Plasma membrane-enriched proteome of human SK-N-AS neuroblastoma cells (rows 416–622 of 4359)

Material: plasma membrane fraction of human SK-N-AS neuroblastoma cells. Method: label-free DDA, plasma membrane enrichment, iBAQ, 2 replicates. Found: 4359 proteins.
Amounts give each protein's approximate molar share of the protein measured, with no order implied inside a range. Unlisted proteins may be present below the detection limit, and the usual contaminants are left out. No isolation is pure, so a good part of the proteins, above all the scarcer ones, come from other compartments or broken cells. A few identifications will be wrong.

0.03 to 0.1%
• ABCB6
• ABCC1
• ACTN4
• ADGRE5
• ALYREF
• ARHGDIA
• ATP1B1
• ATP5MJ
• ATP5PB
• ATP6V0A1
• ATP6V1B2
• ATP6V1E1
• ATP6V1F
• B3GAT3
• BAG2
• BCL2L13
• BCS1L
• BPNT2
• CA12
• CAMK2D
• CAPZA1
• CCDC47
• CCT2
• CCT6A
• CD177
• CLCN7
• CLTA
• COA3
• CYB5A
• CYB5R1
• CYBRD1
• CYCS
• DBN1
• DCBLD2
• DDX21
• DERL1
• DHCR24
• DNAJB11
• EBP
• EGFR
• EIF5A/EIF5AL1
• EIF6
• ELOVL1
• ENG
• ENO1
• ERP44
• FADS2
• FAM3C
• FKBP8
• GALNT6
• GBA1
• GFRA2
• GNAI1
• GNG10
• GSTK1
• HACD3
• HADH
• HCCS
• HGF
• HIGD2A
• HNRNPA1
• HNRNPD
• HNRNPL
• HS2ST1
• HSPA9
• HYOU1
• KPNB1
• KRTCAP2
• KTN1
• LBR
• LDHA
• LLPH
• LNPEP
• LRRC1
• MCAM
• MLEC
• MSMO1
• MSN
• MT-CO2
• MT-ND1
• MTDH
• MYH9
• MYO1B
• NCLN
• NDUFA11
• NDUFA2
• NDUFA3
• NDUFB3
• NDUFB6
• NDUFC2/NDUFC2-KCTD14
• NDUFS7
• NDUFV2
• NUCB2
• OPA1
• OSTM1
• OXA1L
• PAM16
• PARP1
• PGK1
• PI4K2A
• PRDX3
• PRKDC
• PRNP
• PSME3
• PTMA
• PTPRF
• PVR
• RAB6D
• RACK1
• RAN
• RAP1A
• RDH11
• REEP5
• REEP6
• RGS16
• RPL13A
• RPL14
• RPL24
• RPL35A
• RPL36A
• RPS11
• RPS18
• RPS3
• RPS3A
• RPS4X
• RPS6
• RSL1D1
• RUVBL1
• S100A6
• SCRIB
• SDC4
• SDHB
• SEC11A
• SEC61B
• SEPTIN2
• SLC25A24
• SLC31A1
• SLC35A4
• SLC35B2
• SPARC
• SPCS2
• SPCS3
• SPRY4
• SSR1
• SSR3
• STEAP3
• STK11IP
• STX4
• STXBP3
• SYPL1
• TIMM9
• TMEM165
• TMEM176B
• TMEM205
• TMEM43
• TMEM70
• TMSB10/TMSB4Y
• TMT1A
• TMX1
• TOMM5
• TOMM7
• TPM1
• TPM3
• TPST1
• TRIM28
• TSPO
• TUBB4B
• TXN
• UFSP2
• UQCRQ
• VCP
• VMP1
• XRCC5
• XRCC6
• YIF1B
• YIPF4
• YIPF5
• ZNF248/ZNF124/ZNF491/…

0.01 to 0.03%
• ANXA4
• AP2B1
• ARVCF
• ATL3
• CDC42SE2
• CLDN3/CLDN4/CLDN9/…
• CTSA
• DYNLL1
• EEF1D
• EIF4A1
• ERGIC1
• FLNA
• GTF2I
• LMBRD1
• NPC2
• OCIAD1
• RER1
• RPL34
• RPS17
• RPS2
• SCAMP4
• SDF2L1
• SLC25A22
• SRP14
• TMEM50A
• WLS
• XPR1
• YIPF2
• YIPF3